Title: Protein differences between human U-937 monocytic and Jurkat T cells at single-cell-equivalent input

Two human leukaemia/lymphoma lines were compared: U-937, which has monocytic features, and Jurkat, a T-lymphoblastic line. Each was lysed by a minimal freeze–heat method (mPOP) and digested in bulk. The digests were diluted to one-cell amounts, TMT-labelled and analysed alongside a 50-cell carrier of each type. The comparison serves as a benchmark of whether single-cell-scale proteomics separates known cell types.

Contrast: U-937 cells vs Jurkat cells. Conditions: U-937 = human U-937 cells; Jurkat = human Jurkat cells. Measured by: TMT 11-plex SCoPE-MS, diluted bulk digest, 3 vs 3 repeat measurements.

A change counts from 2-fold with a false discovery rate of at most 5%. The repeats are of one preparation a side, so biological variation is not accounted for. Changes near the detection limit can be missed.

Of 406 proteins tested, 35 were higher and 9 lower in “U-937” than in “Jurkat”.

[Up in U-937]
gene name	protein name	fold
S100A4	Protein S100-A4	18×
SERPINB2	Plasminogen activator inhibitor 2	15×
S100P	Protein S100-P	14×
P4HB	Protein disulfide-isomerase	11×
HSPB1	Heat shock protein beta-1	9.1×
S100A6	Protein S100-A6	8.4×
APMAP	Adipocyte plasma membrane-associated protein	6.6×
CTSD	Cathepsin D	6×
LMNA	Prelamin-A/C	5.9×
AK2	Adenylate kinase 2, mitochondrial	5.3×
SLC25A6	ADP/ATP translocase 3	4.6×
LGALS1	Galectin-1	4.4×
GLO1	Lactoylglutathione lyase	4.3×
IDH1	Isocitrate dehydrogenase [NADP] cytoplasmic	4.2×
GSTP1	Glutathione S-transferase P	3.6×
CAPG	Macrophage-capping protein	3.5×
RNH1	Ribonuclease inhibitor	3.3×
CLIC1	Chloride intracellular channel protein 1	3.3×
FKBP5	Peptidyl-prolyl cis-trans isomerase FKBP5	3.2×
S100A11	Protein S100-A11	3.2×
CES1	Liver carboxylesterase 1	3×
ARPC4	Actin-related protein 2/3 complex subunit 4	2.9×
SH3BGRL	Adapter SH3BGRL	2.6×
MDH2	Malate dehydrogenase, mitochondrial	2.4×
HADHB	Trifunctional enzyme subunit beta, mitochondrial	2.2×
PDIA3	Protein disulfide-isomerase A3	2.1×
GPI	Glucose-6-phosphate isomerase	2.1×
PDHB	Pyruvate dehydrogenase E1 component subunit beta, mitochondrial	2.1×
LONP1	Lon protease homolog, mitochondrial	2.1×
ACAT1	Acetyl-CoA acetyltransferase, mitochondrial	2.1×
SMS	Spermine synthase	2.1×
GSTO1	Glutathione S-transferase omega-1	2.1×
YWHAG/YWHAB	14-3-3 protein gamma	2×
PRDX6	Peroxiredoxin-6	2×
CYCS	Cytochrome c	2×

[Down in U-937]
symbol	protein	fold
ADA	Adenosine deaminase	6.5×
H1-5	Histone H1.5	2.9×
PRDX2	Peroxiredoxin-2	2.9×
PTPRC	Receptor-type tyrosine-protein phosphatase C	2.5×
WDR1	WD repeat-containing protein 1	2.5×
FLNA	Filamin-A	2.4×
ANXA1	Annexin A1	2.4×
PCNA	Proliferating cell nuclear antigen	2.1×
PTMA	Prothymosin alpha	2×

Proteins higher in U-937 include S100-A4, S100-P, S100-A6, plasminogen activator inhibitor 2 (SERPINB2), macrophage-capping protein and galectin-1, consistent with a myeloid identity; lamin A/C is also markedly higher. Adenosine deaminase, typically abundant in T lymphoblasts, is the protein most strongly higher in Jurkat. Replicates are portions of one diluted digest per line, so they capture measurement noise rather than variation between cells.